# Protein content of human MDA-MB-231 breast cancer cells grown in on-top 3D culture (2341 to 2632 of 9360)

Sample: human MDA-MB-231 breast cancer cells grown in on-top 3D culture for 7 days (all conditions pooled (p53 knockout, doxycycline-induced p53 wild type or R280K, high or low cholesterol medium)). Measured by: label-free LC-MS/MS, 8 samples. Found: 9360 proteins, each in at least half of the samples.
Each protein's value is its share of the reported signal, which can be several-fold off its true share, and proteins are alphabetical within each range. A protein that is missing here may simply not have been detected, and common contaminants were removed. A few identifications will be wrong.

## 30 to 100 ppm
gene	protein
AASDHPPT	L-aminoadipate-semialdehyde dehydrogenase-phosphopantetheinyl transferase
ABCC1	Multidrug resistance-associated protein 1
ABHD11	sn-1-specific diacylglycerol lipase ABHD11
ACP1	Low molecular weight phosphotyrosine protein phosphatase
ADAM17	Disintegrin and metalloproteinase domain-containing protein 17
ADD3	Gamma-adducin
ADH5	Alcohol dehydrogenase class-3
ADI1	Acireductone dioxygenase
ADRM1	Proteasomal ubiquitin receptor ADRM1
AGTRAP	Type-1 angiotensin II receptor-associated protein
ALDOC	Fructose-bisphosphate aldolase C
ANAPC7	Anaphase-promoting complex subunit 7
ANGPTL4	Angiopoietin-related protein 4
ANKS1A	Ankyrin repeat and SAM domain-containing protein 1A
AP1G2	AP-1 complex subunit gamma-like 2
APOO	MICOS complex subunit MIC26
APPL1	DCC-interacting protein 13-alpha
ARAF	Serine/threonine-protein kinase A-Raf
ARAP1	Arf-GAP with Rho-GAP domain, ANK repeat and PH domain-containing protein 1
ARFGAP1	ADP-ribosylation factor GTPase-activating protein 1
ARFIP2	Arfaptin-2
ARHGAP35	Rho GTPase-activating protein 35
ARHGAP5	Rho GTPase-activating protein 5
ARHGEF12	Rho guanine nucleotide exchange factor 12
ARMC10	Armadillo repeat-containing protein 10
ARMC6	Armadillo repeat-containing protein 6
ARMC8	Armadillo repeat-containing protein 8
ARPC3	Actin-related protein 2/3 complex subunit 3
ARRB1	Beta-arrestin-1
ASH2L	Set1/Ash2 histone methyltransferase complex subunit ASH2
ATP2A1	Sarcoplasmic/endoplasmic reticulum calcium ATPase 1
ATP6V1C1	V-type proton ATPase subunit C 1
B3GAT3	Galactosylgalactosylxylosylprotein 3-beta-glucuronosyltransferase 3
BACC1	BPTF-associated chromatin complex component 1
BAZ1A	Bromodomain adjacent to zinc finger domain protein 1A
BIRC6	Dual E2 ubiquitin-conjugating enzyme/E3 ubiquitin-protein ligase BIRC6
BNIP1	Vesicle transport protein SEC20
BOD1L1	Biorientation of chromosomes in cell division protein 1-like 1
BOLA2	BolA-like protein 2
BUD13	BUD13 homolog
C1GALT1	Glycoprotein-N-acetylgalactosamine 3-beta-galactosyltransferase 1
CASP8	Caspase-8
CBX1	Chromobox protein homolog 1
CCDC22	Coiled-coil domain-containing protein 22
CCDC93	Coiled-coil domain-containing protein 93
CD2BP2	CD2 antigen cytoplasmic tail-binding protein 2
CDC23	Cell division cycle protein 23 homolog
CDC40	Pre-mRNA-processing factor 17
CDIPT	CDP-diacylglycerol--inositol 3-phosphatidyltransferase
CDK9	Cyclin-dependent kinase 9
CENPF	Centromere protein F
CFB	Complement factor B
CHID1	Chitinase domain-containing protein 1
CHMP4A	Charged multivesicular body protein 4a
CIAPIN1	Anamorsin
CISD1	CDGSH iron-sulfur domain-containing protein 1
CLASP2	CLIP-associating protein 2
CLNS1A	Methylosome subunit pICln
CMC2	COX assembly mitochondrial protein 2 homolog
CNOT9	CCR4-NOT transcription complex subunit 9
CNPY2	Protein canopy homolog 2
CPPED1	Serine/threonine-protein phosphatase CPPED1
CTH	Cystathionine gamma-lyase
CWC15	Spliceosome-associated protein CWC15 homolog
CWC22	Pre-mRNA-splicing factor CWC22 homolog
CYP20A1	Cytochrome P450 20A1
DAG1	Dystroglycan 1
DBT	Lipoamide acyltransferase component of branched-chain alpha-keto acid dehydrogenase complex, mitochondrial
DCTD	Deoxycytidylate deaminase
DDX20	Probable ATP-dependent RNA helicase DDX20
DDX60	Probable ATP-dependent RNA helicase DDX60
DECR2	Peroxisomal 2,4-dienoyl-CoA reductase [(3E)-enoyl-CoA-producing]
DENR	Density-regulated protein
DERPC	Decreased expression in renal and prostate cancer protein
DGLUCY	D-glutamate cyclase, mitochondrial
DHODH	Dihydroorotate dehydrogenase (quinone), mitochondrial
DNAJA2	DnaJ homolog subfamily A member 2
DNASE2	Deoxyribonuclease-2-alpha
DUT	Deoxyuridine 5'-triphosphate nucleotidohydrolase, mitochondrial
EIF2B5	Translation initiation factor eIF2B subunit epsilon
ELMO2	Engulfment and cell motility protein 2
EML2	Echinoderm microtubule-associated protein-like 2
ENOPH1	Enolase-phosphatase E1
ERG28	Ergosterol biosynthetic protein 28 homolog
ERLEC1	Endoplasmic reticulum lectin 1
EVPL	Envoplakin
EXOSC1	Exosome complex component CSL4
FADS1	Acyl-CoA (8-3)-desaturase
FAM98B	Protein FAM98B
FIP1L1	Pre-mRNA 3'-end-processing factor FIP1
FUT8	Alpha-(1,6)-fucosyltransferase
GATAD2A	Transcriptional repressor p66-alpha
GCC2	GRIP and coiled-coil domain-containing protein 2
GMFB	Glia maturation factor beta
GNE	Bifunctional UDP-N-acetylglucosamine 2-epimerase/N-acetylmannosamine kinase
GOPC	Golgi-associated PDZ and coiled-coil motif-containing protein
GPD1L	Glycerol-3-phosphate dehydrogenase 1-like protein
GPX8	Probable glutathione peroxidase 8
H1-0	Histone H1.0
HARS2	Histidine--tRNA ligase, mitochondrial
HDGFL2	Hepatoma-derived growth factor-related protein 2
HDHD5	Haloacid dehalogenase-like hydrolase domain-containing 5
HELZ2	3'-5' exoribonuclease HELZ2
HERC5	E3 ISG15--protein ligase HERC5
HPSE	Heparanase
HTT	Huntingtin
IDH3G	Isocitrate dehydrogenase [NAD] subunit gamma, mitochondrial
IFIT2	Interferon-induced protein with tetratricopeptide repeats 2
IK	Protein Red
IMPDH1	Inosine-5'-monophosphate dehydrogenase 1
INTS10	Integrator complex subunit 10
INTS4	Integrator complex subunit 4
IPO11	Importin-11
IQGAP2	Ras GTPase-activating-like protein IQGAP2
JAGN1	Protein jagunal homolog 1
KDM3B	Lysine-specific demethylase 3B
KEAP1	Kelch-like ECH-associated protein 1
KIAA1671	Uncharacterized protein KIAA1671
KIF11	Kinesin-like protein KIF11
KIF14	Kinesin-like protein KIF14
KIF2A	Kinesin-like protein KIF2A
KIF4A	Chromosome-associated kinesin KIF4A
KIRREL1	Kin of IRRE-like protein 1
KMT2A	Histone-lysine N-methyltransferase 2A
KNTC1	Kinetochore-associated protein 1
KYAT3	Kynurenine--oxoglutarate transaminase 3
LACTB2	Endoribonuclease LACTB2
LAMTOR3	Ragulator complex protein LAMTOR3
LAS1L	Ribosomal biogenesis protein LAS1L
LCLAT1	Lysocardiolipin acyltransferase 1
LLGL2	LLGL scribble cell polarity complex component 2
LMF2	Lipase maturation factor 2
LOXL2	Lysyl oxidase homolog 2
LPCAT3	Lysophospholipid acyltransferase 5
LSM12	Protein LSM12
LYPLA2	Acyl-protein thioesterase 2
M6PR	Cation-dependent mannose-6-phosphate receptor
MAD1L1	Mitotic spindle assembly checkpoint protein MAD1
MAP4K4	Mitogen-activated protein kinase kinase kinase kinase 4
MAPKAPK2	MAP kinase-activated protein kinase 2
MCM3AP	Germinal-center associated nuclear protein
ME1	NADP-dependent malic enzyme
MEAK7	MTOR-associated protein MEAK7
MED1	Mediator of RNA polymerase II transcription subunit 1
MED14	Mediator of RNA polymerase II transcription subunit 14
MED23	Mediator of RNA polymerase II transcription subunit 23
MFN1	Mitofusin-1
MIPEP	Mitochondrial intermediate peptidase
MLPH	Melanophilin
MOCOS	Molybdenum cofactor sulfurase
MON2	Protein MON2 homolog
MROH1	Maestro heat-like repeat-containing protein family member 1
MRPL27	Large ribosomal subunit protein bL27m
MRPL28	Large ribosomal subunit protein bL28m
MRPL40	Large ribosomal subunit protein mL40
MTIF2	Translation initiation factor IF-2, mitochondrial
MTR	Methionine synthase
MYG1	MYG1 exonuclease
NADSYN1	Glutamine-dependent NAD(+) synthetase
NAE1	NEDD8-activating enzyme E1 regulatory subunit
NCAPH	Condensin complex subunit 2
NDRG3	Protein NDRG3
NDUFA12	NADH dehydrogenase [ubiquinone] 1 alpha subcomplex subunit 12
NDUFB8	NADH dehydrogenase [ubiquinone] 1 beta subcomplex subunit 8, mitochondrial
NDUFS4	NADH dehydrogenase [ubiquinone] iron-sulfur protein 4, mitochondrial
NDUFS5	NADH dehydrogenase [ubiquinone] iron-sulfur protein 5
NELFB	Negative elongation factor B
NELFCD	Negative elongation factor C/D
NES	Nestin
NFKB2	Nuclear factor NF-kappa-B p100 subunit
NMNAT1	Nicotinamide/nicotinic acid mononucleotide adenylyltransferase 1
NOL7	U3 small nucleolar RNA-associated protein NOL7
NRM	Nurim
NUDT16	U8 snoRNA-decapping enzyme
NUDT19	Acyl-coenzyme A diphosphatase NUDT19
OPTN	Optineurin
OXA1L	Mitochondrial inner membrane protein OXA1L
PABPN1	Polyadenylate-binding protein 2
PBXIP1	Pre-B-cell leukemia transcription factor-interacting protein 1
PCM1	Pericentriolar material 1 protein
PEF1	Peflin
PFDN5	Prefoldin subunit 5
PFDN6	Prefoldin subunit 6
PGM3	Phosphoacetylglucosamine mutase
PGP	Glycerol-3-phosphate phosphatase
PKN1	Serine/threonine-protein kinase N1
PLGRKT	Plasminogen receptor (KT)
POLDIP3	Polymerase delta-interacting protein 3
POLR1D	DNA-directed RNA polymerases I and III subunit RPAC2
POLR2E	DNA-directed RNA polymerases I, II, and III subunit RPABC1
PPIG	Peptidyl-prolyl cis-trans isomerase G
PPP4C	Serine/threonine-protein phosphatase 4 catalytic subunit
PRAF2	PRA1 family protein 2
PRCP	Lysosomal Pro-X carboxypeptidase
PREB	Guanine nucleotide-exchange factor SEC12
PRKACA	cAMP-dependent protein kinase catalytic subunit alpha
PRKAG1	5'-AMP-activated protein kinase subunit gamma-1
PRKCA	Protein kinase C alpha type
PRMT3	Protein arginine N-methyltransferase 3
PROSER2	Proline and serine-rich protein 2
PSMB9	Proteasome subunit beta type-9
PSMG1	Proteasome assembly chaperone 1
PSMG2	Proteasome assembly chaperone 2
PTDSS1	Phosphatidylserine synthase 1
PTPRE	Receptor-type tyrosine-protein phosphatase epsilon
PTPRF	Receptor-type tyrosine-protein phosphatase F
PTPRJ	Receptor-type tyrosine-protein phosphatase eta
PUS7	Pseudouridylate synthase 7 homolog
PYGM	Glycogen phosphorylase, muscle form
QNG1	Queuosine 5'-phosphate N-glycosylase/hydrolase
RAB11FIP5	Rab11 family-interacting protein 5
RAB23	Ras-related protein Rab-23
RALA	Ras-related protein Ral-A
RBM33	RNA-binding protein 33
RBM39	RNA-binding protein 39
REPS2	RalBP1-associated Eps domain-containing protein 2
RER1	Protein RER1
RFC1	Replication factor C subunit 1
RFC3	Replication factor C subunit 3
RHOC	Rho-related GTP-binding protein RhoC
RHOG	Rho-related GTP-binding protein RhoG
RIF1	Telomere-associated protein RIF1
RIGI	Antiviral innate immune response receptor RIG-I
ROR1	Inactive tyrosine-protein kinase transmembrane receptor ROR1
RPS6KA3	Ribosomal protein S6 kinase alpha-3
RTF1	RNA polymerase-associated protein RTF1 homolog
SCD	Stearoyl-CoA desaturase
SCPEP1	Retinoid-inducible serine carboxypeptidase
SDF4	45 kDa calcium-binding protein
SEC16A	Protein transport protein Sec16A
SEC24B	Protein transport protein Sec24B
SEPTIN2	Septin-2
SGPP1	Sphingosine-1-phosphate phosphatase 1
SH3BGRL3	SH3 domain-binding glutamic acid-rich-like protein 3
SH3GLB2	Endophilin-B2
SIAE	Sialate O-acetylesterase
SLC25A12	Electrogenic aspartate/glutamate antiporter SLC25A12, mitochondrial
SLC30A9	Proton-coupled zinc antiporter SLC30A9, mitochondrial
SLC35E1	Solute carrier family 35 member E1
SMARCC1	SWI/SNF complex subunit SMARCC1
SMARCE1	SWI/SNF-related matrix-associated actin-dependent regulator of chromatin subfamily E member 1
SMG1	Serine/threonine-protein kinase SMG1
SPEN	Msx2-interacting protein
SPRY4	Protein sprouty homolog 4
SPRYD4	SPRY domain-containing protein 4
SRRM1	Serine/arginine repetitive matrix protein 1
STING1	Stimulator of interferon genes protein
SUMO1	Small ubiquitin-related modifier 1
TACO1	Translational activator of cytochrome c oxidase 1
TANC1	Protein TANC1
TBC1D4	TBC1 domain family member 4
TBCE	Tubulin-specific chaperone E
TEX10	Testis-expressed protein 10
THOC6	THO complex subunit 6
THSD4	Thrombospondin type-1 domain-containing protein 4
TIMP3	Metalloproteinase inhibitor 3
TIPRL	TIP41-like protein
TLN2	Talin-2
TMED1	Transmembrane emp24 domain-containing protein 1
TMEM165	Putative divalent cation/proton antiporter TMEM165
TMF1	TATA element modulatory factor
TMT1A	Thiol S-methyltransferase TMT1A
TMX4	Thioredoxin-related transmembrane protein 4
TNFAIP2	Tumor necrosis factor alpha-induced protein 2
TP53RK	EKC/KEOPS complex subunit TP53RK
TRIM21	E3 ubiquitin-protein ligase TRIM21
TRIP6	Thyroid receptor-interacting protein 6
TRMT1	tRNA (guanine(26)-N(2))-dimethyltransferase
TRMT6	tRNA (adenine(58)-N(1))-methyltransferase non-catalytic subunit TRM6
UBE2V2	Ubiquitin-conjugating enzyme E2 variant 2
UBE4B	Ubiquitin conjugation factor E4 B
UBLCP1	Ubiquitin-like domain-containing CTD phosphatase 1
UFC1	Ubiquitin-fold modifier-conjugating enzyme 1
UHRF1	E3 ubiquitin-protein ligase UHRF1
UPF2	Regulator of nonsense transcripts 2
UQCC1	Ubiquinol-cytochrome c reductase complex assembly factor 1
URB1	Nucleolar pre-ribosomal-associated protein 1
URB2	Unhealthy ribosome biogenesis protein 2 homolog
USP47	Ubiquitin carboxyl-terminal hydrolase 47
UTP25	U3 small nucleolar RNA-associated protein 25 homolog
UTP6	U3 small nucleolar RNA-associated protein 6 homolog
VAC14	Protein VAC14 homolog
VARS2	Valine--tRNA ligase, mitochondrial
WASHC4	WASH complex subunit 4
WDR26	WD repeat-containing protein 26
WDR70	WD repeat-containing protein 70
WDR74	WD repeat-containing protein 74
WIPF2	WAS/WASL-interacting protein family member 2
YTHDC2	3'-5' RNA helicase YTHDC2
ZFTA	Zinc finger translocation-associated protein
ZMYM4	Zinc finger MYM-type protein 4
ZW10	Centromere/kinetochore protein zw10 homolog